**Proteins in the RIPA-soluble fraction of healthy human liver (1 to 224 of 2246)**

Liver tissue was homogenized in RIPA detergent buffer, and the proteins that stayed in the supernatant were analysed by label-free mass spectrometry. The control tissue is non-tumour liver taken during surgical resection of colorectal cancer metastases and serves as the healthy reference in a study of alcohol-related liver disease.

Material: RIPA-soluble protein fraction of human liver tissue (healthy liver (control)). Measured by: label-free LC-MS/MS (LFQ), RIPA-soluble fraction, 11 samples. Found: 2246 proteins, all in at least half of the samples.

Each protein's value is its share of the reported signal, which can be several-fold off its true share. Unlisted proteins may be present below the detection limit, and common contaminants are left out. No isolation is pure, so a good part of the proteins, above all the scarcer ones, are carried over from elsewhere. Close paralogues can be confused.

gene,name,share (ppm),known_location
HBA1,Hemoglobin subunit alpha,36000,
HBB,Hemoglobin subunit beta,35000,
ADH1B,All-trans-retinol dehydrogenase [NAD(+)] ADH1B,25000,cytoplasm
ADH1C,Alcohol dehydrogenase 1C,25000,cytoplasm
ADH1A,Alcohol dehydrogenase 1A,25000,cytoplasm
HBD,Hemoglobin subunit delta,16000,
ALB,Albumin,16000,secreted
ACTG1/ACTB,"Actin, cytoplasmic 2",13000,cytoplasm and cytoskeleton
ACTC1/ACTA2,"Actin, alpha cardiac muscle 1",10000,cytoplasm and cytoskeleton
PEBP1,Phosphatidylethanolamine-binding protein 1,9900,cytoplasm
FABP1,"Fatty acid-binding protein, liver",9300,cytoplasm
GSTA2,Glutathione S-transferase A2,9200,cytoplasm
GSTA1,Glutathione S-transferase A1,9100,cytoplasm
H2BC4,Histone H2B type 1-C/E/F/G/I,9100,nucleus and chromosome
ADH4,All-trans-retinol dehydrogenase [NAD(+)] ADH4,9000,cytoplasm
ALDH2,"Aldehyde dehydrogenase, mitochondrial",9000,mitochondrion
CES1,Liver carboxylesterase 1,8900,endoplasmic reticulum and cytoplasm
H2BC21/H2BC17/H2BC3,Histone H2B type 2-E,8600,nucleus and chromosome
ALDOB,Fructose-bisphosphate aldolase B,8300,cytoplasm and cytosol
CPS1,"Carbamoyl-phosphate synthase [ammonia], mitochondrial",8300,mitochondrion and nucleus
ALDH1A2,Retinal dehydrogenase 2,6500,cytoplasm
BHMT,Betaine--homocysteine S-methyltransferase 1,6400,cytoplasm and cytosol
ALDH1A1,Aldehyde dehydrogenase 1A1,6300,cytoplasm and cytosol
ALDH1A3,Retinaldehyde dehydrogenase 3,6200,cytoplasm
GLUD1,"Glutamate dehydrogenase 1, mitochondrial",5800,mitochondrion and endoplasmic reticulum
H3-3A,Histone H3.3,5700,nucleus and chromosome
DCXR,L-xylulose reductase,5700,membrane
ALDH1B1,"Aldehyde dehydrogenase X, mitochondrial",5700,mitochondrion
H3C1/H3C15/H3-4/…,Histone H3.1,5600,nucleus and chromosome
H2AZ2/H2AZ1,Histone H2A.V,5500,nucleus and chromosome
H2AC7,Histone H2A type 1-D,5500,nucleus and chromosome
H2AC6,Histone H2A type 1-C,5500,nucleus and chromosome
H2AC12/H2AC18/H2AC11/…,Histone H2A type 1-H,5500,nucleus and chromosome
GLUD2,"Glutamate dehydrogenase 2, mitochondrial",5400,mitochondrion
ECHS1,"Enoyl-CoA hydratase, mitochondrial",5100,mitochondrion
H2AX,Histone H2AX,4700,nucleus and chromosome
BHMT2,S-methylmethionine--homocysteine S-methyltransferase BHMT2,4600,
HMGCS2,"Hydroxymethylglutaryl-CoA synthase, mitochondrial",4200,mitochondrion
AGXT,Alanine--glyoxylate aminotransferase,4000,peroxisome
IGKC,Immunoglobulin kappa constant,4000,secreted and cell membrane
P0DOX7,Immunoglobulin kappa light chain,4000,secreted and cell membrane
CAT,Catalase,4000,peroxisome
SOD1,Superoxide dismutase [Cu-Zn],3900,cytoplasm and nucleus
PPIA,Peptidyl-prolyl cis-trans isomerase A,3700,cytoplasm and secreted
P4HB,Protein disulfide-isomerase,3700,endoplasmic reticulum and melanosome
RIDA,2-iminobutanoate/2-iminopropanoate deaminase,3600,cytoplasm and nucleus
IGHG1,Immunoglobulin gamma-1 heavy chain,3500,secreted and cell membrane
EPHX1,Epoxide hydrolase 1,3400,microsome membrane and endoplasmic reticulum
CYB5A,Cytochrome b5,3300,endoplasmic reticulum and microsome membrane
ASS1,Argininosuccinate synthase,3200,cytoplasm and cytosol
GAPDH,Glyceraldehyde-3-phosphate dehydrogenase,3100,cytoplasm and cytosol
PPIF,"Peptidyl-prolyl cis-trans isomerase F, mitochondrial",3100,mitochondrion
KRT18,"Keratin, type I cytoskeletal 18",3100,nucleus and cytoplasm
ACAT1,"Acetyl-CoA acetyltransferase, mitochondrial",3000,mitochondrion
DEFA1,Neutrophil defensin 1,3000,secreted
DEFA3,Neutrophil defensin 3,3000,secreted
RDH16,Retinol dehydrogenase 16,2900,microsome membrane and endoplasmic reticulum
MT1G,Metallothionein-1G,2900,
MT1X,Metallothionein-1X,2900,
ARG1,Arginase-1,2900,cytoplasm and cytoplasmic granule
HSD17B6,17-beta-hydroxysteroid dehydrogenase type 6,2900,microsome membrane and early endosome membrane
HSPD1,"60 kDa heat shock protein, mitochondrial",2800,mitochondrion
LDHA,L-lactate dehydrogenase A chain,2800,cytoplasm
KRT8,"Keratin, type II cytoskeletal 8",2800,cytoplasm and nucleus
MT1E,Metallothionein-1E,2800,
MT2A,Metallothionein-2,2800,
H2AC21,Histone H2A type 2-B,2700,nucleus and chromosome
CALR,Calreticulin,2600,endoplasmic reticulum and cytoplasm
IGHG3,Immunoglobulin heavy constant gamma 3,2600,secreted and cell membrane
GRHPR,Glyoxylate reductase/hydroxypyruvate reductase,2600,
PRDX1,Peroxiredoxin-1,2500,cytoplasm and melanosome
ATP5F1B,"ATP synthase F(1) complex subunit beta, mitochondrial",2400,mitochondrion
UGP2,UTP--glucose-1-phosphate uridylyltransferase,2400,cytoplasm
SORD,Sorbitol dehydrogenase,2400,mitochondrion and cell projection
IGLL5/IGLC1,Immunoglobulin lambda-1 light chain,2400,secreted and cell membrane
FTCD,Formimidoyltransferase-cyclodeaminase,2400,cytoplasm and cytosol
PRDX2,Peroxiredoxin-2,2400,cytoplasm
TPI1,Triosephosphate isomerase,2300,cytoplasm
MDH2,"Malate dehydrogenase, mitochondrial",2300,mitochondrion
TMT1A,Thiol S-methyltransferase TMT1A,2300,lipid droplet and endoplasmic reticulum
IGLC2,Immunoglobulin lambda constant 2,2200,secreted and cell membrane
IDH1,Isocitrate dehydrogenase [NADP] cytoplasmic,2200,cytoplasm and cytosol
ACAA2,"3-ketoacyl-CoA thiolase, mitochondrial",2200,mitochondrion
HP,Haptoglobin,2200,secreted
FBP1,"Fructose-1,6-bisphosphatase 1",2200,
H4C1,Histone H4,2200,nucleus and chromosome
ATP5F1A,"ATP synthase F(1) complex subunit alpha, mitochondrial",2100,mitochondrion and cell membrane
OTC,"Ornithine transcarbamylase, mitochondrial",2100,mitochondrion
PFN1,Profilin-1,2100,cytoplasm and cytoskeleton
EEF1A1P5/EEF1A1,Putative elongation factor 1-alpha-like 3,2000,cytoplasm
PPIH,Peptidyl-prolyl cis-trans isomerase H,2000,nucleus and cytoplasm
HMGCS1,"Hydroxymethylglutaryl-CoA synthase, cytoplasmic",2000,cytoplasm
ENO1,Alpha-enolase,2000,cytoplasm and cell membrane
HSPE1,"10 kDa heat shock protein, mitochondrial",2000,mitochondrion
EEF1A2,Elongation factor 1-alpha 2,2000,endoplasmic reticulum
PRDX3,"Thioredoxin-dependent peroxide reductase, mitochondrial",2000,mitochondrion and cytoplasm
TST,Thiosulfate sulfurtransferase,1900,mitochondrion
HSPA8,Heat shock cognate 71 kDa protein,1900,cytoplasm and melanosome
HPR,Haptoglobin-related protein,1900,secreted
HSP90B1,Endoplasmin,1900,endoplasmic reticulum and sarcoplasmic reticulum lumen
DECR1,"2,4-dienoyl-CoA reductase [(3E)-enoyl-CoA-producing], mitochondrial",1900,mitochondrion
PRDX6,Peroxiredoxin-6,1900,cytoplasm and lysosome
PRDX4,Peroxiredoxin-4,1900,cytoplasm and endoplasmic reticulum
ALDH4A1,"Delta-1-pyrroline-5-carboxylate dehydrogenase, mitochondrial",1900,mitochondrion
HSPA2,Heat shock-related 70 kDa protein 2,1800,cytoplasm and cytoskeleton
GATM,"Glycine amidinotransferase, mitochondrial",1800,mitochondrion and cytoplasm
GSTO1,Glutathione S-transferase omega-1,1800,cytoplasm and cytosol
GOT2,"Aspartate aminotransferase, mitochondrial",1800,mitochondrion and cell membrane
UGT2B7,UDP-glucuronosyltransferase 2B7,1800,endoplasmic reticulum
CALM3/CALM2/CALM1,Calmodulin-3,1800,cytoplasm and cytoskeleton
ACSL1,Long-chain-fatty-acid--CoA ligase 1,1800,mitochondrion and peroxisome
ENO3,Beta-enolase,1800,cytoplasm
ANXA6,Annexin A6,1800,cytoplasm and melanosome
BLVRB,Flavin reductase (NADPH),1700,cytoplasm
HPD,4-hydroxyphenylpyruvate dioxygenase,1700,cytoplasm and endoplasmic reticulum
AKR1C1,Aldo-keto reductase family 1 member C1,1600,cytoplasm and cytosol
PDIA3,Protein disulfide-isomerase A3,1600,endoplasmic reticulum and melanosome
CTSD,Cathepsin D,1600,lysosome and melanosome
TF,Serotransferrin,1600,secreted
PTMS,Parathymosin,1600,
AKR1C2,Aldo-keto reductase family 1 member C2,1600,cytoplasm and cytosol
UGT2B4,UDP-glucuronosyltransferase 2B4,1600,endoplasmic reticulum
HSPA5,Endoplasmic reticulum chaperone BiP,1600,endoplasmic reticulum and melanosome
ACY1,Aminoacylase-1,1600,cytoplasm
SHMT1,"Serine hydroxymethyltransferase, cytosolic",1500,cytoplasm
IGHG4,Immunoglobulin heavy constant gamma 4,1500,secreted and cell membrane
EIF4H,Eukaryotic translation initiation factor 4H,1500,cytoplasm and perinuclear region
TKFC,Triokinase/FMN cyclase,1500,
MGST1,Microsomal glutathione S-transferase 1,1500,endoplasmic reticulum and mitochondrion
UPB1,Beta-ureidopropionase,1500,cytoplasm
IGHG2,Immunoglobulin heavy constant gamma 2,1500,secreted and cell membrane
H1-3,Histone H1.3,1400,nucleus and chromosome
LDHB,L-lactate dehydrogenase B chain,1400,cytoplasm and mitochondrion
PGM1,Phosphoglucomutase-1,1400,cytoplasm
H1-2,Histone H1.2,1400,nucleus and chromosome
PPID,Peptidyl-prolyl cis-trans isomerase D,1400,cytoplasm and nucleus
H1-4,Histone H1.4,1400,nucleus and chromosome
ADH6,Alcohol dehydrogenase 6,1400,cytoplasm
CTSB,Cathepsin B,1400,lysosome and melanosome
IDH2,"Isocitrate dehydrogenase [NADP], mitochondrial",1300,mitochondrion
HAO1,2-Hydroxyacid oxidase 1,1300,peroxisome
CA2,Carbonic anhydrase 2,1300,cytoplasm and cell membrane
RANBP2,E3 SUMO-protein ligase RanBP2,1300,nucleus and nuclear pore complex
TMSB4X,Thymosin beta-4,1300,cytoplasm and cytoskeleton
CFL2,Cofilin-2,1300,nucleus and cytoplasm
AKR1C4,Aldo-keto reductase family 1 member C4,1300,cytoplasm and cytosol
PGAM1,Phosphoglycerate mutase 1,1300,
CRYZ,Quinone oxidoreductase,1300,cytoplasm
PCK2,"Phosphoenolpyruvate carboxykinase [GTP], mitochondrial",1200,mitochondrion
SLC25A3,Solute carrier family 25 member 3,1200,mitochondrion
CBR1,Carbonyl reductase [NADPH] 1,1200,cytoplasm
ETFA,"Electron transfer flavoprotein subunit alpha, mitochondrial",1200,mitochondrion
ALDH6A1,"Methylmalonate-semialdehyde/malonate-semialdehyde dehydrogenase [acylating], mitochondrial",1200,mitochondrion
FAH,Fumarylacetoacetase,1200,
CAD,Multifunctional protein CAD,1200,cytoplasm and nucleus
ALDOC,Fructose-bisphosphate aldolase C,1200,
AKR1C3,Aldo-keto reductase family 1 member C3,1200,cytoplasm
HADHB,"Trifunctional enzyme subunit beta, mitochondrial",1200,mitochondrion and endoplasmic reticulum
PTGR1,Prostaglandin reductase 1,1100,cytoplasm
FMO3,Flavin-containing monooxygenase 3,1100,microsome membrane and endoplasmic reticulum
DDT/DDTL,D-dopachrome decarboxylase,1100,cytoplasm
PPIB,Peptidyl-prolyl cis-trans isomerase B,1100,virion and endoplasmic reticulum
SOD2,"Superoxide dismutase [Mn], mitochondrial",1100,mitochondrion
HSP90AA1,Heat shock protein HSP 90-alpha,1100,nucleus and cytoplasm
VIM,Vimentin,1100,cytoplasm and cytoskeleton
HSP90AB1,Heat shock protein HSP 90-beta,1100,cytoplasm and melanosome
IGHA1,Immunoglobulin heavy constant alpha 1,1100,secreted and cell membrane
COX4I1,"Cytochrome c oxidase subunit 4 isoform 1, mitochondrial",1100,mitochondrion
PARK7,Parkinson disease protein 7,1100,cell membrane and cytoplasm
PKLR,Pyruvate kinase PKLR,1100,
EHHADH,Peroxisomal bifunctional enzyme,1100,peroxisome
ACAA1,"3-ketoacyl-CoA thiolase, peroxisomal",1100,peroxisome
PEX11B,Peroxisomal membrane protein 11B,1100,peroxisome
SELENBP1,Methanethiol oxidase,1100,nucleus and cytoplasm
LGALS1,Galectin-1,1100,secreted and extracellular space
ENO2,Gamma-enolase,1100,cytoplasm and cell membrane
TXN,Thioredoxin,1000,nucleus and cytoplasm
SLC25A5,ADP/ATP translocase 2,1000,mitochondrion and membrane
HSPA1A/HSPA1B,Heat shock 70 kDa protein 1A,1000,cytoplasm and nucleus
HADHA,"Trifunctional enzyme subunit alpha, mitochondrial",1000,mitochondrion
ANXA4,Annexin A4,1000,zymogen granule membrane
AOX1,Aldehyde oxidase,1000,cytoplasm
FASN,Fatty acid synthase,990,cytoplasm and melanosome
DBI,Acyl-CoA-binding protein,980,endoplasmic reticulum and Golgi
HSD17B4,Peroxisomal multifunctional enzyme type 2,980,peroxisome
LMNA,Prelamin-A/C,980,nucleus and nucleoplasm
ETFB,Electron transfer flavoprotein subunit beta,970,mitochondrion
TPM3,Tropomyosin alpha-3 chain,960,cytoplasm and cytoskeleton
H1-0,Histone H1.0,950,nucleus and chromosome
APOA1,Apolipoprotein A-I,940,secreted
FBP2,"Fructose-1,6-bisphosphatase isozyme 2",940,cell junction and cytoplasm
YWHAE,14-3-3 protein epsilon,940,nucleus and cytoplasm
PCBD1,Pterin-4-alpha-carbinolamine dehydratase,930,cytoplasm and nucleus
ALDH3A2,Aldehyde dehydrogenase family 3 member A2,930,microsome membrane and endoplasmic reticulum
MT1H/MT1HL1,Metallothionein-1H,930,
GOT1,"Aspartate aminotransferase, cytoplasmic",930,cytoplasm
ECH1,"Delta(3,5)-Delta(2,4)-dienoyl-CoA isomerase, mitochondrial",920,mitochondrion and peroxisome
HSPA9,"Stress-70 protein, mitochondrial",920,mitochondrion and nucleus
MGST2,Microsomal glutathione S-transferase 2,920,endoplasmic reticulum and microsome membrane
KRT19,"Keratin, type I cytoskeletal 19",910,
TMEM205,Transmembrane protein 205,910,membrane
PGK1,Phosphoglycerate kinase 1,900,cytoplasm and cytosol
VDAC1,Non-selective voltage-gated ion channel VDAC1,900,mitochondrion and cell membrane
SDHA,"Succinate dehydrogenase [ubiquinone] flavoprotein subunit, mitochondrial",890,mitochondrion
HBG2,Hemoglobin subunit gamma-2,890,
HBE1,Hemoglobin subunit epsilon,890,
MPST,3-mercaptopyruvate sulfurtransferase,880,cytoplasm and mitochondrion
CYP2C9,Cytochrome P450 2C9,870,endoplasmic reticulum and microsome membrane
DES,Desmin,870,cytoplasm and myofibril
MDH1,"Malate dehydrogenase, cytoplasmic",870,cytoplasm and cytosol
SLC25A6,ADP/ATP translocase 3,860,mitochondrion and membrane
PDIA4,Protein disulfide-isomerase A4,850,endoplasmic reticulum and melanosome
AKR1A1,Aldo-keto reductase family 1 member A1,850,cytoplasm and cytosol
SLC25A4,ADP/ATP translocase 1,850,mitochondrion and membrane
ACADSB,"Short/branched chain specific acyl-CoA dehydrogenase, mitochondrial",850,mitochondrion
CMBL,Carboxymethylenebutenolidase homolog,830,cytoplasm and cytosol
XDH,Xanthine dehydrogenase/oxidase,830,cytoplasm and peroxisome
HSD17B13,17-beta-hydroxysteroid dehydrogenase 13,820,lipid droplet and endoplasmic reticulum
ABAT,"4-aminobutyrate aminotransferase, mitochondrial",820,mitochondrion
ACSM2B,"Acyl-coenzyme A synthetase ACSM2B, mitochondrial",810,mitochondrion
UQCRC1,"Cytochrome b-c1 complex subunit 1, mitochondrial",810,mitochondrion
H1-5,Histone H1.5,800,nucleus and chromosome
HSPB1,Heat shock protein beta-1,800,cytoplasm and nucleus
ACSM2A,"Acyl-coenzyme A synthetase ACSM2A, mitochondrial",800,mitochondrion

Hemoglobin chains and immunoglobulins rank high because liver tissue retains blood. Alcohol and aldehyde dehydrogenases, glutathione S-transferases and urea-cycle enzymes such as CPS1 and ASS1 reflect hepatocyte metabolism, and histones are also prominent. Values are each protein's share of the total protein signal, not absolute amounts.